# EOG090X01FO Coatomer subunit beta' in Daphnia magna [A0A4Y7MHJ4]

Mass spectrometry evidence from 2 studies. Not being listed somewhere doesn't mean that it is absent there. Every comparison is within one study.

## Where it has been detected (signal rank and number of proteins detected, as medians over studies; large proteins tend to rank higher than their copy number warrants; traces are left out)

• gut: no. 600 of 5000 (1 study)
• whole organism: no. 420 of 2300 (1 study)
• whole body: no. 700 of 4400 (1 study)